**Hippocampal proteome of mice lacking CMTR1 in Emx1-lineage cells versus floxed controls**

CMTR1 is the cap methyltransferase that adds a 2'-O-methyl group to the first transcribed nucleotide of mRNA, converting the cap0 structure into cap1. Cap1 helps mark cellular mRNA as self, so mRNA left at cap0 can be recognised by innate immune sensors such as IFIT1. Here Cmtr1 was deleted with Emx1-Cre, which acts in dorsal telencephalic progenitors that give rise to the excitatory neurons and astroglia of the cortex and hippocampus. Whole hippocampi from 10-week-old male knockout and Cre-negative floxed littermate-type controls were compared by TMTpro isobaric labelling.

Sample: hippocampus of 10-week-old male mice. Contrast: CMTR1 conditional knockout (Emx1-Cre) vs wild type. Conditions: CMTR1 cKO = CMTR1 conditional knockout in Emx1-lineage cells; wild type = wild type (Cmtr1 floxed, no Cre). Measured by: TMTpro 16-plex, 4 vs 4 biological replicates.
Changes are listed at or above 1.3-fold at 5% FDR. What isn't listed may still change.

Of 8414 proteins compared, 107 were higher and 151 lower in “CMTR1 cKO” than in “wild type”.

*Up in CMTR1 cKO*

| Gene name | Protein | Fold | Consistent replicates |
| --- | --- | --- | --- |
| Golt1b | Vesicle transport protein GOT1B | 2.5-fold | 4/4 |
| Dhx35 | RNA helicase | 2.3-fold | 4/4 |
| Zfp933 | Zinc finger protein 933 | 2.1-fold | 4/4 |
| Ccdc92b | Coiled-coil domain-containing 92B | 2-fold | 4/4 |
| Orai2 | Protein orai-2 | 2-fold | 4/4 |
| Dnal4 | Dynein light chain | 1.9-fold | 4/4 |
| Pcdhga1 | Protocadherin gamma A1 | 1.9-fold | 4/4 |
| Zfp280d | Zinc finger protein 280D | 1.7-fold | 4/4 |
| Mapk15 | Mitogen-activated protein kinase 15 | 1.7-fold | 4/4 |
| Lsm3 | U6 snRNA-associated Sm-like protein LSm3 | 1.7-fold | 4/4 |
| Gstm6 | Glutathione S-transferase Mu 6 | 1.6-fold | 4/4 |
| Mttp | Microsomal triglyceride transfer protein large subunit | 1.6-fold | 4/4 |
| Ptcd2 | Pentatricopeptide repeat-containing protein 2, mitochondrial | 1.6-fold | 4/4 |
| Adamtsl3 | ADAMTS-like 3 | 1.6-fold | 4/4 |
| Usp12 | Ubiquitin carboxyl-terminal hydrolase 12 | 1.6-fold | 4/4 |
| Mthfsd | Methenyltetrahydrofolate synthase domain-containing protein | 1.6-fold | 4/4 |
| Tkfc | Triokinase/FMN cyclase | 1.6-fold | 4/4 |
| Gaa | Lysosomal alpha-glucosidase | 1.6-fold | 4/4 |
| Lig1 | DNA ligase | 1.6-fold | 4/4 |
| Timmdc1 | Complex I assembly factor TIMMDC1, mitochondrial | 1.6-fold | 4/4 |
| Sft2d3 | Vesicle transport protein SFT2C | 1.6-fold | 4/4 |
| Cfap300 | Cilia- and flagella-associated protein 300 | 1.5-fold | 4/4 |
| Rell2 | RELT-like 2 | 1.5-fold | 4/4 |
| Lyrm7 | Complex III assembly factor LYRM7 | 1.5-fold | 4/4 |
| Nagk | N-acetyl-D-glucosamine kinase | 1.5-fold | 4/4 |
| Iyd | Iodotyrosine deiodinase 1 | 1.5-fold | 4/4 |
| Cyp2s1 | Cytochrome P450 2S1 | 1.5-fold | 4/4 |
| Plscr4 | Phospholipid scramblase 4 | 1.5-fold | 4/4 |
| Mrpl14 | Large ribosomal subunit protein uL14m | 1.5-fold | 4/4 |
| Pck2 | Phosphoenolpyruvate carboxykinase (GTP) | 1.5-fold | 4/4 |
| Plod3 | Multifunctional procollagen lysine hydroxylase and glycosyltransferase LH3 | 1.5-fold | 4/4 |
| Vill | Villin-like protein | 1.5-fold | 4/4 |
| Paqr6 | Membrane progestin receptor delta | 1.5-fold | 4/4 |
| Podxl2 | Podocalyxin-like protein 2 | 1.5-fold | 4/4 |
| Ust | Uronyl 2-sulfotransferase | 1.5-fold | 4/4 |
| Pfas | Phosphoribosylformylglycinamidine synthase | 1.5-fold | 4/4 |
| Acsf3 | Malonate--CoA ligase ACSF3, mitochondrial | 1.5-fold | 4/4 |
| Eif2ak3 | Eukaryotic translation initiation factor 2-alpha kinase 3 | 1.5-fold | 4/4 |
| Sel1l3 | Protein sel-1 homolog 3 | 1.5-fold | 4/4 |
| Rrp7a | Ribosomal RNA-processing protein 7 homolog A | 1.5-fold | 4/4 |
| Mrps6 | Small ribosomal subunit protein bS6m | 1.4-fold | 4/4 |
| Gm11214 | Predicted gene 11214 | 1.4-fold | 4/4 |
| Atp12a | Potassium-transporting ATPase alpha chain 2 | 1.4-fold | 4/4 |
| Ifitm10 | Interferon-induced transmembrane protein 10 | 1.4-fold | 4/4 |
| Polr2m | DNA-directed RNA polymerase II subunit GRINL1A | 1.4-fold | 4/4 |
| Sars2 | Serine--tRNA ligase, mitochondrial | 1.4-fold | 4/4 |
| Sdhaf2 | Succinate dehydrogenase assembly factor 2, mitochondrial | 1.4-fold | 4/4 |
| Ptpn21 | Tyrosine-protein phosphatase non-receptor type | 1.4-fold | 4/4 |
| Mrps10 | 28S ribosomal protein S10, mitochondrial | 1.4-fold | 4/4 |
| Nucb2 | Nucleobindin-2 | 1.4-fold | 4/4 |
| Gfus | GDP-L-fucose synthase | 1.4-fold | 4/4 |
| Utp14a | U3 small nucleolar RNA-associated protein 14 homolog A | 1.4-fold | 4/4 |
| Znf207 | BUB3-interacting and GLEBS motif-containing protein ZNF207 | 1.4-fold | 4/4 |
| Gfap | Glial fibrillary acidic protein | 1.4-fold | 4/4 |
| Stoml2 | Stomatin-like protein 2, mitochondrial | 1.4-fold | 4/4 |
| Rps23 | Small ribosomal subunit protein uS12 | 1.4-fold | 4/4 |
| Aoc3 | Amine oxidase [copper-containing] 3 | 1.4-fold | 4/4 |
| Idua | Alpha-L-iduronidase | 1.4-fold | 4/4 |
| Mrps16 | Small ribosomal subunit protein bS16m | 1.4-fold | 4/4 |
| Fibcd1 | Fibrinogen C domain-containing protein 1 | 1.4-fold | 4/4 |
| Tdp2 | Tyrosyl-DNA phosphodiesterase 2 | 1.4-fold | 4/4 |
| Kcna6 | Potassium voltage-gated channel subfamily A member 6 | 1.4-fold | 4/4 |
| Epb41l5 | Band 4.1-like protein 5 | 1.4-fold | 4/4 |
| Rnf34 | E3 ubiquitin-protein ligase RNF34 | 1.4-fold | 4/4 |
| Epc2 | Enhancer of polycomb homolog 2 | 1.4-fold | 4/4 |
| Katnip | Katanin-interacting protein | 1.4-fold | 4/4 |
| Cutc | Copper homeostasis protein cutC homolog | 1.4-fold | 4/4 |
| Gabarapl1 | Gamma-aminobutyric acid receptor-associated protein-like 1 | 1.4-fold | 4/4 |
| Serpina3n | Serine protease inhibitor A3N | 1.3-fold | 4/4 |
| Tnxb | Tenascin X | 1.3-fold | 4/4 |
| Slc20a1 | Sodium-dependent phosphate transporter 1 | 1.3-fold | 4/4 |
| Ercc5 | DNA repair protein-complementing XP-G cells homolog | 1.3-fold | 4/4 |
| Rhbdd2 | Rhomboid domain-containing protein 2 | 1.3-fold | 4/4 |
| Thnsl2 | Threonine synthase-like 2 | 1.3-fold | 4/4 |
| Zscan20 | Zinc finger and SCAN domain-containing protein 20 | 1.3-fold | 4/4 |
| Casc3 | Protein CASC3 | 1.3-fold | 4/4 |
| Pm20d1 | N-fatty-acyl-amino acid synthase/hydrolase PM20D1 | 1.3-fold | 4/4 |
| Tmem184b | Transmembrane protein 184B | 1.3-fold | 4/4 |
| Ddx39a | ATP-dependent RNA helicase DDX39A | 1.3-fold | 4/4 |
| Nlrx1 | NLR family member X1 | 1.3-fold | 4/4 |
| Tnc | Tenascin | 1.3-fold | 4/4 |
| Retsat | All-trans-retinol 13,14-reductase | 1.3-fold | 4/4 |
| Mrps25 | Small ribosomal subunit protein mS25 | 1.3-fold | 4/4 |
| Zbtb21 | Zinc finger and BTB domain-containing 21 | 1.3-fold | 4/4 |
| Iap | IgE-binding protein | 1.3-fold | 4/4 |
| Sumf2 | Inactive C-alpha-formylglycine-generating enzyme 2 | 1.3-fold | 4/4 |
| Ankrd40 | Ankyrin repeat domain-containing protein 40 | 1.3-fold | 4/4 |
| Nsa2 | Ribosome biogenesis protein NSA2 homolog | 1.3-fold | 4/4 |
| Gstm4 | Glutathione S-transferase Mu 4 | 1.3-fold | 4/4 |
| Cep41 | Centrosomal protein of 41 kDa | 1.3-fold | 4/4 |
| Zfr | Zinc finger RNA-binding protein | 1.3-fold | 4/4 |
| Nat8f1 | N-acetyltransferase 8F1 | 1.3-fold | 4/4 |
| Gfm1 | Elongation factor G, mitochondrial | 1.3-fold | 4/4 |
| Lyplal1 | Lysophospholipase-like protein 1 | 1.3-fold | 4/4 |
| Mmaa | Methylmalonic aciduria type A homolog, mitochondrial | 1.3-fold | 4/4 |
| Cdh15 | Cadherin-15 | 1.3-fold | 4/4 |
| Mtif2 | Translation initiation factor IF-2, mitochondrial | 1.3-fold | 4/4 |
| Rpl37a | Large ribosomal subunit protein eL43 | 1.3-fold | 4/4 |
| Slc45a1 | Proton-associated sugar transporter A | 1.3-fold | 4/4 |
| Kdm4c | Lysine-specific demethylase 4C | 1.3-fold | 4/4 |
| Ddx31 | ATP-dependent DNA helicase DDX31 | 1.3-fold | 4/4 |
| Bub3 | Mitotic checkpoint protein BUB3 | 1.3-fold | 4/4 |
| Oat | Ornithine aminotransferase, mitochondrial | 1.3-fold | 4/4 |
| Mrps17 | Small ribosomal subunit protein uS17m | 1.3-fold | 4/4 |
| Trim46 | Tripartite motif-containing protein 46 | 1.3-fold | 4/4 |
| Zswim2 | E3 ubiquitin-protein ligase Zswim2 | 1.3-fold | 4/4 |
| Zfand1 | AN1-type zinc finger protein 1 | 1.3-fold | 4/4 |

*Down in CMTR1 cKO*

| Gene name | Description | Fold | Consistent replicates |
| --- | --- | --- | --- |
| Cmtr1 | Cap-specific mRNA (nucleoside-2'-O-)-methyltransferase 1 | 2.7-fold | 4/4 |
| Selenow | Selenoprotein W | 2.4-fold | 4/4 |
| Triap1 | TP53-regulated inhibitor of apoptosis 1 | 2.3-fold | 4/4 |
| Rfx2 | DNA-binding protein RFX2 | 2.2-fold | 4/4 |
| Slc9a2 | Sodium/hydrogen exchanger 2 | 2.1-fold | 4/4 |
| Churc1 | Protein Churchill | 2-fold | 4/4 |
| Gm17067 | Predicted gene 17067 | 1.8-fold | 4/4 |
| Gm43302 | Predicted gene 43302 | 1.8-fold | 4/4 |
| Ivd | Isovaleryl-CoA dehydrogenase, mitochondrial | 1.8-fold | 4/4 |
| Cln8 | Protein CLN8 | 1.7-fold | 4/4 |
| Vstm2b | V-set and transmembrane domain-containing protein 2B | 1.7-fold | 4/4 |
| Ppm1j | Protein phosphatase 1J | 1.7-fold | 4/4 |
| Dbi | Acyl-CoA-binding protein | 1.7-fold | 4/4 |
| Timm13 | Mitochondrial import inner membrane translocase subunit Tim13 | 1.7-fold | 4/4 |
| Mtnd1 | NADH-ubiquinone oxidoreductase chain 1 | 1.7-fold | 4/4 |
| Scgn | Secretagogin | 1.6-fold | 4/4 |
| Tbc1d8 | TBC1 domain family member 8 | 1.6-fold | 4/4 |
| Col6a1 | Collagen alpha-1(VI) chain | 1.6-fold | 4/4 |
| Opalin | Opalin | 1.6-fold | 4/4 |
| Dync2h1 | Cytoplasmic dynein 2 heavy chain 1 | 1.6-fold | 4/4 |
| Mpv17l | Mpv17-like protein | 1.6-fold | 4/4 |
| Papola | Poly(A) polymerase alpha | 1.6-fold | 4/4 |
| Heatr3 | HEAT repeat-containing protein 3 | 1.6-fold | 4/4 |
| Chic1 | Cysteine-rich hydrophobic domain-containing protein 1 | 1.6-fold | 4/4 |
| Dmac2l | ATP synthase subunit s, mitochondrial | 1.5-fold | 4/4 |
| Eefsec | Selenocysteine-specific elongation factor | 1.5-fold | 4/4 |
| Dync2i2 | Cytoplasmic dynein 2 intermediate chain 2 | 1.5-fold | 4/4 |
| Fhod3 | FH1/FH2 domain-containing protein 3 | 1.5-fold | 4/4 |
| Rnasek | Ribonuclease kappa | 1.5-fold | 4/4 |
| Acyp2 | Acylphosphatase-2 | 1.5-fold | 4/4 |
| Fan1 | Fanconi-associated nuclease 1 | 1.5-fold | 4/4 |
| Atp2b1 | Plasma membrane calcium-transporting ATPase 1 | 1.5-fold | 4/4 |
| Dync2li1 | Cytoplasmic dynein 2 light intermediate chain 1 | 1.5-fold | 4/4 |
| Tmem143 | Transmembrane protein 143 | 1.5-fold | 4/4 |
| Abracl | ABRA C-terminal-like protein | 1.5-fold | 4/4 |
| Anxa6 | Annexin A6 | 1.5-fold | 4/4 |
| Uggt2 | UDP-glucose glycoprotein glucosyltransferase 2 | 1.5-fold | 4/4 |
| Prph | Peripherin | 1.5-fold | 4/4 |
| Tagln | Transgelin | 1.5-fold | 4/4 |
| Trhr | Thyrotropin-releasing hormone receptor | 1.5-fold | 4/4 |
| Carhsp1 | Calcium-regulated heat stable protein 1 | 1.5-fold | 4/4 |
| Ighv1-42 | Immunoglobulin heavy variable V1-42 | 1.5-fold | 4/4 |
| Tyw3 | tRNA wybutosine-synthesizing protein 3 homolog | 1.5-fold | 4/4 |
| Tpm2 | Tropomyosin beta chain | 1.5-fold | 4/4 |
| Dcn | Decorin | 1.5-fold | 4/4 |
| Gtf2a2 | Transcription initiation factor IIA subunit 2 | 1.5-fold | 4/4 |
| Nprl3 | GATOR complex protein NPRL3 | 1.5-fold | 4/4 |
| Slc39a12 | Zinc transporter ZIP12 | 1.5-fold | 4/4 |
| Cox6a1 | Cytochrome c oxidase subunit 6A1, mitochondrial | 1.5-fold | 4/4 |
| Slc25a33 | Solute carrier family 25 member 33 | 1.5-fold | 4/4 |
| Scrg1 | Scrapie-responsive protein 1 | 1.5-fold | 4/4 |
| Sms | Spermine synthase | 1.4-fold | 4/4 |
| D3Ertd751e | UPF0462 protein C4orf33 homolog | 1.4-fold | 4/4 |
| Snrpc | U1 small nuclear ribonucleoprotein C | 1.4-fold | 4/4 |
| Gna14 | Guanine nucleotide-binding protein subunit alpha-14 | 1.4-fold | 4/4 |
| mt-Nd2 | NADH-ubiquinone oxidoreductase chain 2 | 1.4-fold | 4/4 |
| Rfx1 | MHC class II regulatory factor RFX1 | 1.4-fold | 4/4 |
| Ptgds | Prostaglandin-H2 D-isomerase | 1.4-fold | 4/4 |
| Cnn1 | Calponin-1 | 1.4-fold | 4/4 |
| Osmr | Oncostatin-M-specific receptor subunit beta | 1.4-fold | 4/4 |
| Pygm | Glycogen phosphorylase, muscle form | 1.4-fold | 4/4 |
| Sypl | Synaptophysin-like protein | 1.4-fold | 4/4 |
| Ppp2r1b | Serine/threonine-protein phosphatase 2A 65 kDa regulatory subunit A beta isoform | 1.4-fold | 4/4 |
| Lhpp | Phospholysine phosphohistidine inorganic pyrophosphate phosphatase | 1.4-fold | 4/4 |
| Arg2 | Arginase-2, mitochondrial | 1.4-fold | 4/4 |
| Snrpa | U1 small nuclear ribonucleoprotein A | 1.4-fold | 4/4 |
| Rnpep | Aminopeptidase B | 1.4-fold | 4/4 |
| Txnl4b | Thioredoxin-like protein 4B | 1.4-fold | 4/4 |
| Ftl1 | Ferritin | 1.4-fold | 4/4 |
| Pdyn | Proenkephalin-B | 1.4-fold | 4/4 |
| Erf | ETS domain-containing transcription factor ERF | 1.4-fold | 4/4 |
| Zfp663 | Gene model 1008, (NCBI) | 1.4-fold | 4/4 |
| Slc15a2 | Proton-dependent high affinity oligopeptide transporter PepT2 | 1.4-fold | 4/4 |
| Ubr1 | E3 ubiquitin-protein ligase UBR1 | 1.4-fold | 4/4 |
| Atr | Non-specific serine/threonine protein kinase | 1.4-fold | 4/4 |
| Mettl26 | Methyltransferase-like 26 | 1.4-fold | 4/4 |
| Gpc5 | Glypican-5 | 1.4-fold | 4/4 |
| Thbs4 | Thrombospondin-4 | 1.4-fold | 4/4 |
| Ttc4 | Tetratricopeptide repeat protein 4 | 1.4-fold | 4/4 |
| Spice1 | Spindle and centriole-associated protein 1 | 1.4-fold | 4/4 |
| Fa2h | Fatty acid 2-hydroxylase | 1.4-fold | 4/4 |
| Slc22a6 | Solute carrier family 22 member 6 | 1.4-fold | 4/4 |
| Gm19935 | Predicted gene, 19935 | 1.4-fold | 4/4 |
| Nhp2 | H/ACA ribonucleoprotein complex subunit 2 | 1.4-fold | 4/4 |
| Cav1 | Caveolin-1 | 1.4-fold | 4/4 |
| Dusp12 | Dual specificity protein phosphatase 12 | 1.4-fold | 4/4 |
| Fbln5 | Fibulin-5 | 1.4-fold | 4/4 |
| Agtpbp1 | Cytosolic carboxypeptidase 1 | 1.4-fold | 4/4 |
| Asphd1 | Aspartate beta-hydroxylase domain-containing protein 1 | 1.4-fold | 4/4 |
| Nutf2 | Nuclear transport factor 2 | 1.4-fold | 4/4 |
| Hmgcs2 | Hydroxymethylglutaryl-CoA synthase, mitochondrial | 1.4-fold | 4/4 |
| Tmem59l | Transmembrane protein 59-like | 1.4-fold | 4/4 |
| Ccn3 | CCN family member 3 | 1.4-fold | 4/4 |
| Eif3m | Eukaryotic translation initiation factor 3 subunit M | 1.4-fold | 4/4 |
| Rbm3 | RNA-binding protein 3 | 1.4-fold | 4/4 |
| Cd9 | CD9 antigen | 1.4-fold | 4/4 |
| Arl2bp | ADP-ribosylation factor-like protein 2-binding protein | 1.4-fold | 4/4 |
| Slc30a3 | Probable proton-coupled zinc antiporter SLC30A3 | 1.4-fold | 4/4 |
| Oga | Protein O-GlcNAcase | 1.4-fold | 4/4 |
| Ppan | Suppressor of SWI4 1 homolog | 1.4-fold | 4/4 |
| Eml5 | Echinoderm microtubule-associated protein-like 5 | 1.4-fold | 4/4 |
| Carnmt1 | Carnosine N-methyltransferase | 1.4-fold | 4/4 |
| Gabra2 | Gamma-aminobutyric acid receptor subunit alpha-2 | 1.3-fold | 4/4 |
| Gpx1 | Glutathione peroxidase 1 | 1.3-fold | 4/4 |
| Pip5k1b | Phosphatidylinositol 4-phosphate 5-kinase type-1 beta | 1.3-fold | 4/4 |
| Erlec1 | Endoplasmic reticulum lectin 1 | 1.3-fold | 4/4 |
| Atg4c | Cysteine protease ATG4C | 1.3-fold | 4/4 |
| Cpne4 | Copine-4 | 1.3-fold | 4/4 |
| Tmem11 | Transmembrane protein 11, mitochondrial | 1.3-fold | 4/4 |
| Dguok | Deoxyguanosine kinase, mitochondrial | 1.3-fold | 4/4 |
| Aspa | Aspartoacylase | 1.3-fold | 4/4 |
| Spryd7 | SPRY domain-containing protein 7 | 1.3-fold | 4/4 |
| Polr3gl | DNA-directed RNA polymerase III subunit RPC7-like | 1.3-fold | 4/4 |
| Anln | Anillin | 1.3-fold | 4/4 |
| Epg5 | Ectopic P granules protein 5 homolog | 1.3-fold | 4/4 |
| Sdf2 | Stromal cell-derived factor 2 | 1.3-fold | 4/4 |
| Arpc4 | Actin-related protein 2/3 complex subunit 4 | 1.3-fold | 4/4 |
| Bsg | Basigin | 1.3-fold | 4/4 |
| Igkc | Immunoglobulin kappa constant | 1.3-fold | 4/4 |
| Nxph1 | Neurexophilin-1 | 1.3-fold | 4/4 |
| Gsg1l | Germ cell-specific gene 1-like protein | 1.3-fold | 4/4 |
| Snrnp70 | U1 small nuclear ribonucleoprotein 70 kDa | 1.3-fold | 4/4 |
| Itfg2 | KICSTOR complex protein ITFG2 | 1.3-fold | 4/4 |
| Car12 | Carbonic anhydrase | 1.3-fold | 4/4 |
| Mpc2 | Mitochondrial pyruvate carrier 2 | 1.3-fold | 4/4 |
| Znhit2 | Zinc finger HIT domain-containing protein 2 | 1.3-fold | 4/4 |
| Soat1 | Sterol O-acyltransferase 1 | 1.3-fold | 4/4 |
| Hacd3 | Very-long-chain (3R)-3-hydroxyacyl-CoA dehydratase 3 | 1.3-fold | 4/4 |
| Nubpl | Iron-sulfur cluster transfer protein NUBPL | 1.3-fold | 4/4 |
| Klhl3 | Kelch-like protein 3 | 1.3-fold | 4/4 |
| RTRAF | RNA transcription, translation and transport factor protein | 1.3-fold | 4/4 |
| Cbr3 | Carbonyl reductase [NADPH] 3 | 1.3-fold | 4/4 |
| Serpinb8 | Serpin B8 | 1.3-fold | 4/4 |
| Tlcd4 | TLC domain-containing protein 4 | 1.3-fold | 4/4 |
| Xpot | Exportin-T | 1.3-fold | 4/4 |
| Zfp947 | Predicted gene, EG210853 | 1.3-fold | 4/4 |
| Rras2 | Ras-related protein R-Ras2 | 1.3-fold | 4/4 |
| Pam16 | Mitochondrial import inner membrane translocase subunit TIM16 | 1.3-fold | 4/4 |
| Armc9 | LisH domain-containing protein ARMC9 | 1.3-fold | 4/4 |
| Dis3 | Exosome complex exonuclease RRP44 | 1.3-fold | 4/4 |
| Rabggtb | Geranylgeranyl transferase type-2 subunit beta | 1.3-fold | 4/4 |
| Helb | DNA helicase B | 1.3-fold | 4/4 |
| Kmt2c | [Histone H3]-lysine(4) N-trimethyltransferase | 1.3-fold | 4/4 |
| Slc13a3 | Na(+)/dicarboxylate cotransporter 3 | 1.3-fold | 4/4 |
| Ninj1 | Ninjurin-1 | 1.3-fold | 4/4 |
| S1pr1 | Sphingosine 1-phosphate receptor 1 | 1.3-fold | 4/4 |
| Rps6kb1 | Ribosomal protein S6 kinase beta-1 | 1.3-fold | 4/4 |
| Rnase4 | Ribonuclease 4 | 1.3-fold | 4/4 |
| Eeig1 | Early estrogen-induced gene 1 protein | 1.3-fold | 4/4 |
| Wfs1 | Wolframin | 1.3-fold | 4/4 |
| Isoc2b | Isochorismatase domain-containing protein 2B | 1.3-fold | 4/4 |

CMTR1 itself falls about 2.7-fold rather than disappearing, as expected when interneurons, microglia, vascular cells and some oligodendrocytes outside the Emx1 lineage keep the gene. Selenoprotein W and the selenocysteine-specific elongation factor Eefsec are both lower, as are the ciliary transcription factor RFX2 and the dynein-2 components Dync2h1 and Dync2i2. Most changes are modest, mostly under 2.5-fold.